Tyrosine phosphosites in mouse primary CD4+ T cells 10 minutes after TCR cross-linking versus unstimulated

Short-term expanded primary CD4+ T cells from mouse lymph nodes and spleen were stimulated for 600 seconds. Stimulation used biotinylated anti-CD3 and anti-CD4 antibodies cross-linked with streptavidin, which triggers TCR signalling through Lck and ZAP-70. Phosphotyrosine-containing peptides were isolated by TiO2 enrichment and then antibody immunoprecipitation, and compared with unstimulated cells by label-free mass spectrometry.

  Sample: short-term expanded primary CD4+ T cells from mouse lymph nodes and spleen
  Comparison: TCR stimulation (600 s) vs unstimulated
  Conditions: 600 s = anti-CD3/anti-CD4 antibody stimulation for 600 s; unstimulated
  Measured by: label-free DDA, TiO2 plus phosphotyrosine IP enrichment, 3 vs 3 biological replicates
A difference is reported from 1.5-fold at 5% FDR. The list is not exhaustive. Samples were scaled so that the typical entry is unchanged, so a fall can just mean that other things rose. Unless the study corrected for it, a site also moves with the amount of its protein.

Of 80 phosphorylation sites compared, 11 were higher and 1 lower in “600 s” than in “unstimulated”.

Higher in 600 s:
  Cd3e Y181 T-cell surface glycoprotein CD3 epsilon chain [P22646]; 51x, 3/3 agree
  Cd3d Y149 T-cell surface glycoprotein CD3 delta chain [P04235]; 33x, 2/2 agree
  Cd247 Y142 T-cell surface glycoprotein CD3 zeta chain [P24161]; 23x, 3/3 agree
  Mapk3 Y205 Mitogen-activated protein kinase 3 [Q63844]; 13x, 3/3 agree
  Ubash3a Y9 Ubiquitin-associated and SH3 domain-containing protein A [Q3V3E1]; 13x, 2/2 agree
  Cbl Y672 E3 ubiquitin-protein ligase CBL [P22682]; 5.9x, 2/2 agree
  Rbck1 Y328 RanBP-type and C3HC4-type zinc finger-containing protein 1 [Q9WUB0]; 5.7x, 2/2 agree
  Itsn2 Y554 Intersectin-2 [Q9Z0R6]; 4.2x, 3/3 agree
  Nck1 Y105 SH2/SH3 adapter protein Nck1 [Q99M51]; 3.8x, 3/3 agree
  Cd5 Y452 T-cell surface glycoprotein CD5 [P13379]; 2.9x, 2/2 agree
  Tnk2 Y842 Activated CDC42 kinase 1 [O54967]; 2x, 3/3 agree

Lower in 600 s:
  Hipk3 Y359 Homeodomain-interacting protein kinase 3 [Q9ERH7]; 2.1x, 3/3 agree

After ten minutes, the CD3 ITAM tyrosines show the largest gains, and ERK1, Ubash3a, Cbl, Rbck1, intersectin-2, Nck1, CD5 and Tnk2 (ACK1) sites are also elevated. Hipk3 Y359 decreases.